Mouse HL-1 cardiomyocytes after 48 h of moderate hypoxia (10% O2) compared with normoxia

HL-1 mouse atrial cardiomyocyte cells were kept at 10% oxygen for 48 hours to mimic chronic mild hypoxia, and the control cells stayed at normal oxygen. Whole-cell proteomes were then compared. The hypoxic protocol included switching to medium that had been pre-saturated with nitrogen.

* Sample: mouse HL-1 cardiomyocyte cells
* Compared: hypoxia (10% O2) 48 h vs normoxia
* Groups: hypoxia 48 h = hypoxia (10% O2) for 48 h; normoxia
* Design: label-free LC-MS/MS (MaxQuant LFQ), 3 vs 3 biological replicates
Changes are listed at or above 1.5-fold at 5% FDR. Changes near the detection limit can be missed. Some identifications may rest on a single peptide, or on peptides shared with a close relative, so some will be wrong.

Of 2411 proteins compared, 148 were higher and 110 lower in “hypoxia 48 h” than in “normoxia”.

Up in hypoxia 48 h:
* Heme oxygenase 1 (Hmox1) [23×, 3/3 agree, q=0.004]
* Prostaglandin G/H synthase 2 (Ptgs2) [23×, 3/3 agree, q=0.002]
* SUN domain-containing protein 2 (Sun2) [11×, 3/3 agree, q=0.002]
* Amine oxidase [flavin-containing] A (Maoa) [8.2×, 3/3 agree, q=0.002]
* Polymerase delta-interacting protein 2 (Poldip2) [7.6×, 3/3 agree, q=0.006]
* Uridine phosphorylase 1 (Upp1) [6.9×, 3/3 agree, q=0.03]
* Carbonyl reductase [NADPH] 3 (Cbr3) [5.9×, 3/3 agree, q=0.002]
* Isovaleryl-CoA dehydrogenase, mitochondrial (Ivd) [5.9×, 3/3 agree, q=0.008]
* Protein RRP5 homolog (Pdcd11) [5.8×, 3/3 agree, q=0.01]
* D-glutamate cyclase, mitochondrial (Dglucy) [5.4×, 3/3 agree, q=0.04]
* MKI67 FHA domain-interacting nucleolar phosphoprotein (Nifk) [5.3×, 3/3 agree, q=0.01]
* Membrane-associated progesterone receptor component 2 (Pgrmc2) [4.9×, 3/3 agree, q=0.03]
* Bifunctional methylenetetrahydrofolate dehydrogenase/cyclohydrolase, mitochondrial (Mthfd2) [4.9×, 3/3 agree, q=0.04]
* ATP-dependent clpX-like chaperone, mitochondrial (Clpx) [4.7×, 3/3 agree, q=0.002]
* Ferritin light chain 1 (Ftl1) [4.5×, 3/3 agree, q=0.04]
* Small ribosomal subunit protein uS7m (Mrps7) [4.2×, 2/2 agree, q=0.03]
* Neurolysin, mitochondrial (Nln) [4.2×, 3/3 agree, q=0.04]
* Coatomer subunit gamma-1 (Copg1) [4×, 3/3 agree, q=0.006]
* Small ribosomal subunit protein mS22 (Mrps22) [4×, 3/3 agree, q=0.04]
* Small ribosomal subunit protein uS9m (Mrps9) [3.9×, 3/3 agree, q=0.03]
* Transmembrane protein 106B (Tmem106b) [3.6×, 3/3 agree, q=0.02]
* U4/U6 small nuclear ribonucleoprotein Prp3 (Prpf3) [3.5×, 3/3 agree, q=0.02]
* NAD(P) transhydrogenase, mitochondrial (Nnt) [3.4×, 3/3 agree, q=0.02]
* BH3-interacting domain death agonist (Bid) [3.4×, 3/3 agree, q=0.05]
* NAD(P)H dehydrogenase [quinone] 1 (Nqo1) [3.3×, 3/3 agree, q=0.005]
* ATP-dependent Clp protease proteolytic subunit, mitochondrial (Clpp) [3.2×, 3/3 agree, q=0.006]
* Large ribosomal subunit protein uL11m (Mrpl11) [3.2×, 3/3 agree, q=0.01]
* Thioredoxin-related transmembrane protein 4 (Tmx4) [3.2×, 2/2 agree, q=0.04]
* Prostaglandin G/H synthase 1 (Ptgs1) [3.1×, 3/3 agree, q=0.04]
* Pre-mRNA-processing factor 6 (Prpf6) [3×, 3/3 agree, q=0.02]
* Heat shock 70 kDa protein 1B (Hspa1b/Hspa1a) [3×, 3/3 agree, q=0.001]
* Sulfiredoxin-1 (Srxn1) [2.9×, 3/3 agree, q=0.01]
* Processing of precursor 1, ribonuclease P/MRP family, (S. cerevisiae) (Pop1) [2.8×, 3/3 agree, q=0.002]
* Cytochrome c oxidase subunit 5B, mitochondrial (Cox5b) [2.8×, 3/3 agree, q=0.01]
* Flavin reductase (NADPH) (Blvrb) [2.7×, 3/3 agree, q=0.01]
* Large ribosomal subunit protein uL13m (Mrpl13) [2.7×, 3/3 agree, q=0.02]
* Alpha-2-macroglobulin receptor-associated protein (Lrpap1) [2.7×, 3/3 agree, q=0.005]
* Zinc finger matrin-type protein 3 (Zmat3) [2.7×, 2/2 agree, q=0.03]
* C-terminal-binding protein 2 (Ctbp2) [2.7×, 3/3 agree, q=0.03]
* Sphingosine-1-phosphate lyase 1 (Sgpl1) [2.6×, 3/3 agree, q=0.005]
* Mitochondrial inner membrane m-AAA protease component AFG3L2 (Afg3l2/Ank2) [2.6×, 3/3 agree, q=0.03]
* Perilipin-2 (Plin2) [2.6×, 3/3 agree, q=0.001]
* Pyruvate dehydrogenase protein X component, mitochondrial (Pdhx) [2.6×, 3/3 agree, q=0.04]
* UDP-N-acetylhexosamine pyrophosphorylase-like protein 1 (Uap1l1) [2.5×, 3/3 agree, q=0.03]
* Mitochondrial import inner membrane translocase subunit TIM44 (Timm44) [2.5×, 3/3 agree, q=0.02]
* Glutamate--cysteine ligase regulatory subunit (Gclm) [2.5×, 3/3 agree, q=0.02]
* GrpE protein homolog 1, mitochondrial (Grpel1) [2.5×, 3/3 agree, q=0.002]
* DnaJ homolog subfamily B member 4 (Dnajb4) [2.5×, 3/3 agree, q=0.04]
* Splicing factor U2AF 35 kDa subunit (U2af1/U2af1l4) [2.4×, 3/3 agree, q=0.04]
* ATP-dependent RNA helicase DDX3Y (Ddx3y/Ddx4) [2.3×, 3/3 agree, q=0.01]
* Torsin-1A-interacting protein 1 (Tor1aip1) [2.3×, 3/3 agree, q=0.02]
* Presequence protease, mitochondrial (Pitrm1) [2.3×, 3/3 agree, q=0.02]
* Aldo-keto reductase family 1 member B1 (Akr1b1) [2.3×, 3/3 agree, q=0.001]
* Cytochrome c oxidase subunit 4 isoform 1, mitochondrial (Cox4i1) [2.2×, 3/3 agree, q=0.02]
* Alpha-methylacyl-CoA racemase (Amacr) [2.2×, 3/3 agree, q=0.03]
* Translocon-associated protein subunit alpha (Ssr1) [2.2×, 3/3 agree, q=0.01]
* Alkyldihydroxyacetonephosphate synthase, peroxisomal (Agps) [2.2×, 3/3 agree, q=0.03]
* Cytochrome b5 (Cyb5a) [2.2×, 3/3 agree, q=0.007]
* Stress-70 protein, mitochondrial (Hspa9) [2.2×, 3/3 agree, q=0.001]
* BCL2/adenovirus E1B 19 kDa protein-interacting protein 3-like (Bnip3l) [2.2×, 3/3 agree, q=0.01]
* Cytochrome b5 type B (Cyb5b) [2.1×, 3/3 agree, q=0.005]
* Calcium/calmodulin-dependent protein kinase type II subunit delta (Camk2d) [2.1×, 3/3 agree, q=0.04]
* Cadherin-13 (Cdh13) [2.1×, 3/3 agree, q=0.008]
* Membrane-associated progesterone receptor component 1 (Pgrmc1) [2.1×, 3/3 agree, q=0.02]
* Immunity-related GTPase family M protein 3 (Igtp) [2.1×, 3/3 agree, q=0.03]
* Cleavage stimulation factor subunit 1 (Cstf1) [2.1×, 3/3 agree, q=0.02]
* Calnexin (Canx) [2.1×, 3/3 agree, q=0.002]
* Apol9a protein (Apol9a) [2.1×, 3/3 agree, q=0.004]
* Protein S100-A13 (S100a13) [2.1×, 3/3 agree, q=0.02]
* Protein IMPACT (Impact) [2.1×, 3/3 agree, q=0.02]
* Short-chain specific acyl-CoA dehydrogenase, mitochondrial (Acads) [2.1×, 3/3 agree, q=0.01]
* Cold-inducible RNA-binding protein (Cirbp) [2×, 3/3 agree, q=0.03]
* Secretory carrier-associated membrane protein 3 (Scamp3) [2×, 3/3 agree, q=0.04]
* Aldehyde dehydrogenase, dimeric NADP-preferring (Aldh3a1) [2×, 3/3 agree, q=0.001]
* Coiled-coil-helix-coiled-coil-helix domain-containing protein 2 (Chchd2) [2×, 3/3 agree, q=0.03]
* Coronin-1B (Coro1b) [2×, 3/3 agree, q=0.02]
* Malectin (Mlec) [2×, 3/3 agree, q=0.03]
* Aldo-keto reductase family 1 member A1 (Akr1a1) [2×, 3/3 agree, q=0.006]
* Transforming acidic coiled-coil-containing protein 2 (Tacc2) [1.9×, 3/3 agree, q=0.04]
* Cathepsin D (Ctsd) [1.9×, 3/3 agree, q=0.01]
* Long-chain specific acyl-CoA dehydrogenase, mitochondrial (Acadl) [1.9×, 3/3 agree, q=0.01]
* Endoplasmic reticulum chaperone BiP (Hspa5) [1.9×, 3/3 agree, q=0.001]
* Transmembrane protein 43 (Tmem43) [1.9×, 3/3 agree, q=0.01]
* Aminopeptidase N (Anpep) [1.9×, 3/3 agree, q=0.01]
* RNA 2'-O-methyltransferase FBLL1 (Fbll1) [1.9×, 3/3 agree, q=0.04]
* Serine/arginine-rich splicing factor 5 (Srsf5) [1.9×, 3/3 agree, q=0.003]
* Cytochrome c1, heme protein, mitochondrial (Cyc1) [1.8×, 3/3 agree, q=0.005]
* Erlin-2 (Erlin2) [1.8×, 3/3 agree, q=0.02]
* Peroxiredoxin-6 (Prdx6) [1.8×, 3/3 agree, q=0.001]
* ATP synthase F(1) complex subunit gamma, mitochondrial (Atp5f1c) [1.8×, 3/3 agree, q=0.002]
* Glutathione S-transferase A4 (Gsta4) [1.8×, 3/3 agree, q=0.005]
* Carnitine O-palmitoyltransferase 2, mitochondrial (Cpt2) [1.8×, 3/3 agree, q=0.04]
* Enoyl-CoA delta isomerase 1, mitochondrial (Eci1) [1.8×, 3/3 agree, q=0.03]
* ADP-ribosylation factor-like protein 8A (Arl8a) [1.8×, 3/3 agree, q=0.04]
* Holocytochrome c-type synthase (Hccs) [1.8×, 3/3 agree, q=0.02]
* Enoyl-CoA hydratase, mitochondrial (Echs1) [1.7×, 3/3 agree, q=0.01]
* Dolichyl-diphosphooligosaccharide--protein glycosyltransferase subunit 2 (Rpn2) [1.7×, 3/3 agree, q=0.02]
* Glycerol-3-phosphate dehydrogenase, mitochondrial (Gpd2) [1.7×, 3/3 agree, q=0.008]
* BOS complex subunit NOMO1 (Nomo1) [1.7×, 3/3 agree, q=0.03]
* Glutathione S-transferase omega-1 (Gsto1/Gsto2) [1.7×, 3/3 agree, q=0.003]
* 20 [1.7×, 3/3 agree, q=0.03]
* Very long-chain specific acyl-CoA dehydrogenase, mitochondrial (Acadvl) [1.7×, 3/3 agree, q=0.003]
* NADH-cytochrome b5 reductase 3 (Cyb5r3) [1.7×, 3/3 agree, q=0.002]
* Large ribosomal subunit protein bL12m (Mrpl12) [1.7×, 3/3 agree, q=0.02]
* Emerin (Emd) [1.7×, 3/3 agree, q=0.04]
* Solute carrier family 25 member 3 (Slc25a3) [1.7×, 3/3 agree, q=0.006]
* Phosphoserine phosphatase (Psph) [1.7×, 3/3 agree, q=0.02]
* Dihydrolipoyllysine-residue succinyltransferase component of 2-oxoglutarate dehydrogenase complex, mitochondrial (Dlst) [1.7×, 3/3 agree, q=0.03]
* ADP/ATP translocase 1 (Slc25a4/Slc25a31) [1.7×, 3/3 agree, q=0.006]
* Pyruvate dehydrogenase E1 component subunit beta, mitochondrial (Pdhb) [1.7×, 3/3 agree, q=0.003]
* Ras-related protein Rab-6A (Rab6a/Rab6b) [1.6×, 3/3 agree, q=0.01]
* Prostaglandin F2 receptor negative regulator (Ptgfrn) [1.6×, 3/3 agree, q=0.009]
* Calreticulin (Calr) [1.6×, 3/3 agree, q=0.004]
* Citrate synthase, mitochondrial (Cs) [1.6×, 3/3 agree, q=0.002]
* Serine/arginine-rich splicing factor 10 (Srsf10) [1.6×, 3/3 agree, q=0.01]
* Serine/arginine-rich splicing factor 7 (Srsf7) [1.6×, 3/3 agree, q=0.01]
* UDP-glucose:glycoprotein glucosyltransferase 1 (Uggt1) [1.6×, 3/3 agree, q=0.01]
* Aspartate aminotransferase, mitochondrial (Got2) [1.6×, 3/3 agree, q=0.007]
* Isocitrate dehydrogenase [NAD] subunit alpha, mitochondrial (Idh3a) [1.6×, 3/3 agree, q=0.003]
* Serine/arginine-rich splicing factor 6 (Srsf6) [1.6×, 3/3 agree, q=0.05]
* Prohibitin 1 (Phb1) [1.6×, 3/3 agree, q=0.007]
* Cytochrome b-c1 complex subunit 1, mitochondrial (Uqcrc1) [1.6×, 3/3 agree, q=0.005]
* 60 kDa heat shock protein, mitochondrial (Hspd1) [1.6×, 3/3 agree, q=0.001]
* Cytoplasmic 60S subunit biogenesis factor ZNF622 (Znf622) [1.6×, 3/3 agree, q=0.02]
* Dynactin subunit 3 (Dctn3) [1.6×, 3/3 agree, q=0.004]
* Sodium/potassium-transporting ATPase subunit alpha-1 (Atp1a1) [1.6×, 3/3 agree, q=0.03]
* Dolichyl-diphosphooligosaccharide--protein glycosyltransferase subunit 1 (Rpn1) [1.6×, 3/3 agree, q=0.006]
* Cytochrome b-c1 complex subunit 2, mitochondrial (Uqcrc2) [1.6×, 3/3 agree, q=0.01]
* Glutaminase kidney isoform, mitochondrial (Gls) [1.6×, 3/3 agree, q=0.01]
* Succinyl-CoA:3-ketoacid coenzyme A transferase 1, mitochondrial (Oxct1) [1.6×, 3/3 agree, q=0.006]
* Leucine-rich PPR motif-containing protein, mitochondrial (Lrpprc) [1.6×, 3/3 agree, q=0.01]
* Eukaryotic translation initiation factor 1A (Eif1a) [1.6×, 3/3 agree, q=0.04]
* ATP synthase F(1) complex catalytic subunit beta, mitochondrial (Atp5f1b) [1.6×, 3/3 agree, q=0.001]
* ADP/ATP translocase 2 (Slc25a5) [1.6×, 3/3 agree, q=0.005]
* Nucleolar protein 58 (Nop58) [1.5×, 3/3 agree, q=0.04]
* Leukocyte elastase inhibitor A (Serpinb1a/Serpinb1b/Serpinb1c) [1.5×, 3/3 agree, q=0.05]
* Isocitrate dehydrogenase [NADP], mitochondrial (Idh2) [1.5×, 3/3 agree, q=0.01]
* NADPH--cytochrome P450 reductase (Por) [1.5×, 3/3 agree, q=0.01]
* MICOS complex subunit Mic19 (Chchd3) [1.5×, 3/3 agree, q=0.01]
* Stomatin-like protein 2, mitochondrial (Stoml2) [1.5×, 3/3 agree, q=0.03]
* Pyruvate dehydrogenase E1 component subunit alpha, somatic form, mitochondrial (Pdha1) [1.5×, 3/3 agree, q=0.01]
* Transmembrane emp24 domain-containing protein 10 (Tmed10) [1.5×, 3/3 agree, q=0.02]
* Cytosolic non-specific dipeptidase (Cndp2) [1.5×, 3/3 agree, q=0.03]
* 2-oxoglutarate dehydrogenase complex component E1 (Ogdh) [1.5×, 3/3 agree, q=0.004]
* Glycine--tRNA ligase (Gars1) [1.5×, 3/3 agree, q=0.005]
* Glutamate dehydrogenase 1, mitochondrial (Glud1) [1.5×, 3/3 agree, q=0.002]
* MICOS complex subunit Mic60 (Immt) [1.5×, 3/3 agree, q=0.01]
* 26S proteasome non-ATPase regulatory subunit 3 (Psmd3) [1.5×, 3/3 agree, q=0.04]

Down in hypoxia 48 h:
* Anillin (Anln) [28×, 2/2 agree, q=0.01]
* Tubulin alpha-1C chain (Tuba1c/Tuba8) [18×, 3/3 agree, q=0.04]
* Calcium homeostasis endoplasmic reticulum protein (Cherp) [18×, 2/2 agree, q=0.002]
* Interferon-induced protein with tetratricopeptide repeats 3 (Ifit3) [18×, 3/3 agree, q=0.0004]
* Ubiquitin-conjugating enzyme E2 C (Ube2c) [12×, 2/2 agree, q=0.02]
* Jupiter microtubule associated homolog 1 (Jpt1) [7.8×, 3/3 agree, q=0.002]
* V-type proton ATPase subunit a (Tcirg1) [6.6×, 3/3 agree, q=0.002]
* E3 ubiquitin-protein ligase DTX3L (Dtx3l) [5.9×, 2/2 agree, q=0.04]
* Ribonucleoside-diphosphate reductase subunit M2 (Rrm2) [5.9×, 3/3 agree, q=0.002]
* Ribonucleoside-diphosphate reductase large subunit (Rrm1) [5.3×, 3/3 agree, q=0.03]
* Centromere/kinetochore protein zw10 homolog (Zw10) [4.8×, 2/2 agree, q=0.04]
* MLV-related proviral Env polyprotein (Fv4) [4.5×, 2/2 agree, q=0.02]
* Smoothelin (Smtn) [4.4×, 2/2 agree, q=0.01]
* HEAT repeat-containing protein 1 (Heatr1) [4×, 3/3 agree, q=0.04]
* Collagen alpha-2(I) chain (Col1a2) [3.9×, 3/3 agree, q=0.03]
* Apolipoprotein L 9b (Apol9b) [3.8×, 2/2 agree, q=0.02]
* Anaphase-promoting complex subunit 1 (Anapc1) [3.7×, 2/2 agree, q=0.04]
* Guanylate-binding protein 3 (Gbp3/Gbp6) [3.4×, 3/3 agree, q=0.005]
* DDB1- and CUL4-associated factor 8 (Dcaf8) [3.3×, 2/2 agree, q=0.02]
* Chromosome-associated kinesin KIF4 (Kif4) [3.2×, 3/3 agree, q=0.03]
* Ubiquitin-like protein ISG15 (Isg15) [3×, 3/3 agree, q=0.01]
* Unconventional myosin-Ie (Myo1e) [3×, 2/2 agree, q=0.04]
* Protein-lysine 6-oxidase (Lox) [2.9×, 2/2 agree, q=0.04]
* MORF4 family-associated protein 1 (Mrfap1) [2.9×, 2/2 agree, q=0.01]
* Importin subunit alpha-1 (Kpna2) [2.8×, 3/3 agree, q=0.001]
* Bone marrow stromal antigen 2 (Bst2) [2.8×, 3/3 agree, q=0.02]
* Golgi apparatus protein 1 (Glg1) [2.8×, 3/3 agree, q=0.01]
* Galectin-9 (Lgals9) [2.7×, 3/3 agree, q=0.006]
* Thymosin beta-4 (Tmsb4x) [2.7×, 3/3 agree, q=0.005]
* Double-strand-break repair protein rad21 homolog (Rad21) [2.6×, 3/3 agree, q=0.02]
* Mitogen-activated protein kinase kinase kinase kinase 4 (Map4k4/Tnik) [2.6×, 3/3 agree, q=0.01]
* Branched-chain-amino-acid aminotransferase, cytosolic (Bcat1) [2.6×, 3/3 agree, q=0.03]
* Large ribosomal subunit protein eL28 (Rpl28) [2.6×, 3/3 agree, q=0.004]
* Antiviral innate immune response effector IFIT1 (Ifit1) [2.6×, 3/3 agree, q=0.002]
* Acyl-CoA-binding protein (Dbi) [2.5×, 3/3 agree, q=0.001]
* Cytoplasmic aconitate hydratase (Aco1/Ireb2) [2.5×, 3/3 agree, q=0.04]
* Tubulin beta-5 chain (Tubb5) [2.5×, 3/3 agree, q=0.002]
* Alpha-actinin-3 (Actn3) [2.4×, 3/3 agree, q=0.03]
* Interferon-activable protein 204 (Ifi204/Ifi205a/Ifi214/…) [2.4×, 3/3 agree, q=0.02]
* TFG protein (Tfg) [2.4×, 3/3 agree, q=0.02]
* E3 ubiquitin-protein ligase RNF213 (Rnf213) [2.4×, 3/3 agree, q=0.001]
* Small ribosomal subunit protein uS14 (Rps29) [2.3×, 3/3 agree, q=0.02]
* General transcription factor II-I (Gtf2i) [2.3×, 3/3 agree, q=0.05]
* Thymosin beta-10 (Tmsb10) [2.3×, 3/3 agree, q=0.04]
* Endophilin-B1 (Sh3glb1) [2.2×, 3/3 agree, q=0.01]
* Ubiquitin-associated protein 2 (Ubap2) [2.2×, 3/3 agree, q=0.01]
* Transgelin (Tagln) [2.2×, 3/3 agree, q=0.006]
* Kinesin-like protein KIF20A (Kif20a) [2.2×, 3/3 agree, q=0.03]
* Transcriptional repressor p66-beta (Gatad2b) [2.2×, 3/3 agree, q=0.01]
* Endophilin-A2 (Sh3gl1/Sh3gl2) [2.1×, 3/3 agree, q=0.02]
* Signal transducer and activator of transcription 1 (Stat1) [2.1×, 3/3 agree, q=0.001]
* EH domain-containing protein 2 (Ehd2) [2.1×, 3/3 agree, q=0.01]
* PHD finger protein 11 (Phf11) [2×, 3/3 agree, q=0.05]
* Microtubule-associated protein RP/EB family member 2 (Mapre2) [2×, 2/2 agree, q=0.04]
* Tubulin beta-4B chain (Tubb4b/Tubb4a) [2×, 3/3 agree, q=0.002]
* Flavin-containing monooxygenase 5 (Fmo5) [2×, 2/2 agree, q=0.03]
* Tubulin alpha-1A chain (Tuba1a/Tuba3a) [2×, 3/3 agree, q=0.001]
* Torsin-3A (Tor3a) [2×, 3/3 agree, q=0.03]
* Protein mono-ADP-ribosyltransferase PARP9 (Parp9) [2×, 3/3 agree, q=0.04]
* Proteasome inhibitor PI31 subunit (Psmf1) [1.9×, 3/3 agree, q=0.05]
* Complement component 1 Q subcomponent-binding protein, mitochondrial (C1qbp) [1.9×, 3/3 agree, q=0.04]
* Creatine kinase B-type (Ckb) [1.9×, 3/3 agree, q=0.005]
* Interferon-induced transmembrane protein 3 (Ifitm3/Ifitm2) [1.9×, 3/3 agree, q=0.03]
* Small ribosomal subunit protein eS27-like (Rps27l) [1.9×, 2/2 agree, q=0.02]
* Large ribosomal subunit protein uL2 (Rpl8) [1.9×, 3/3 agree, q=0.005]
* Large ribosomal subunit protein uL30 (Rpl7) [1.9×, 3/3 agree, q=0.005]
* Ubiquitin-conjugating enzyme E2 Z (Ube2z) [1.9×, 3/3 agree, q=0.01]
* Stathmin (Stmn1) [1.9×, 3/3 agree, q=0.007]
* Musculoskeletal embryonic nuclear protein 1 (Mustn1) [1.9×, 3/3 agree, q=0.05]
* Protein MIX23 (Mix23) [1.8×, 3/3 agree, q=0.03]
* Catenin beta-1 (Ctnnb1) [1.8×, 3/3 agree, q=0.05]
* Small ribosomal subunit protein eS21 (Rps21) [1.8×, 3/3 agree, q=0.002]
* Large ribosomal subunit protein eL13 (Rpl13) [1.8×, 3/3 agree, q=0.005]
* Delta-aminolevulinic acid dehydratase (Alad) [1.8×, 3/3 agree, q=0.005]
* Large ribosomal subunit protein eL8 (Rpl7a) [1.7×, 3/3 agree, q=0.003]
* Large ribosomal subunit protein eL43 (Rpl37a) [1.7×, 3/3 agree, q=0.02]
* Dynein light chain roadblock-type 1 (Dynlrb1) [1.7×, 3/3 agree, q=0.01]
* Four and a half LIM domains protein 1 (Fhl1) [1.7×, 3/3 agree, q=0.002]
* Interferon-induced, double-stranded RNA-activated protein kinase (Eif2ak2) [1.7×, 3/3 agree, q=0.01]
* RNA-binding motif, single-stranded-interacting protein 2 (Rbms2) [1.7×, 3/3 agree, q=0.03]
* Protein NDRG1 (Ndrg1) [1.7×, 3/3 agree, q=0.03]
* Calponin-2 (Cnn2) [1.7×, 3/3 agree, q=0.01]
* LIM and senescent cell antigen-like-containing domain protein 1 (Lims1/Lims2) [1.7×, 3/3 agree, q=0.03]
* Calcium-regulated heat stable protein 1 (Carhsp1) [1.7×, 3/3 agree, q=0.02]
* Ubiquilin-1 (Ubqln1) [1.7×, 3/3 agree, q=0.02]
* Prolyl 4-hydroxylase subunit alpha-2 (P4ha2) [1.7×, 3/3 agree, q=0.01]
* Poly(U)-binding-splicing factor PUF60 (Puf60) [1.7×, 3/3 agree, q=0.006]
* Proteasome activator complex subunit 2 (Psme2) [1.7×, 3/3 agree, q=0.03]
* Lipoma-preferred partner homolog (Lpp) [1.6×, 3/3 agree, q=0.01]
* PDZ and LIM domain protein 4 (Pdlim4) [1.6×, 3/3 agree, q=0.01]
* Caprin-1 (Caprin1) [1.6×, 3/3 agree, q=0.006]
* Cyclin-dependent kinases regulatory subunit 2 (Cks2) [1.6×, 3/3 agree, q=0.03]
* Phosphatidylinositol transfer protein beta isoform (Pitpnb) [1.6×, 3/3 agree, q=0.02]
* Large ribosomal subunit protein eL20 (Rpl18a) [1.6×, 3/3 agree, q=0.02]
* Prolow-density lipoprotein receptor-related protein 1 (Lrp1/Lrp6/Lrp5) [1.6×, 3/3 agree, q=0.005]
* Neurofilament light polypeptide (Nefl) [1.6×, 3/3 agree, q=0.003]
* Importin-7 (Ipo7) [1.6×, 3/3 agree, q=0.03]
* Utrophin (Utrn) [1.6×, 3/3 agree, q=0.02]
* Neurofilament medium polypeptide (Nefm/Ina/Nefh) [1.6×, 3/3 agree, q=0.01]
* Transcription factor BTF3 (Btf3) [1.5×, 3/3 agree, q=0.04]
* Fructose-bisphosphate aldolase A (Aldoa) [1.5×, 3/3 agree, q=0.002]
* Small ribosomal subunit protein uS15 (Rps13) [1.5×, 3/3 agree, q=0.005]
* Phosphoglucomutase-1 (Pgm1) [1.5×, 3/3 agree, q=0.002]
* Large ribosomal subunit protein uL18 (Rpl5) [1.5×, 3/3 agree, q=0.004]
* Large ribosomal subunit protein eL27 (Rpl27) [1.5×, 3/3 agree, q=0.006]
* Large ribosomal subunit protein eL18 (Rpl18) [1.5×, 3/3 agree, q=0.05]
* YLP motif-containing protein 1 (Ylpm1) [1.5×, 3/3 agree, q=0.02]
* Large ribosomal subunit protein uL16 (Rpl10/Rpl10l) [1.5×, 3/3 agree, q=0.003]
* Small ribosomal subunit protein uS17 (Rps11) [1.5×, 3/3 agree, q=0.005]
* Large ribosomal subunit protein eL42 (Rpl36a) [1.5×, 3/3 agree, q=0.02]

Mitochondrial proteins feature prominently among the increases. They include mitochondrial ribosome subunits, the ClpP–ClpX protease, NAD(P) transhydrogenase, isovaleryl-CoA dehydrogenase and the fatty-acid oxidation enzyme ECI1. Heme oxygenase 1 and prostaglandin synthase 2 remain strongly raised. Proliferation proteins decrease, such as anillin, UBE2C, KIF4 and both ribonucleotide reductase subunits, which is consistent with slower cell division; interferon-stimulated proteins decrease as well.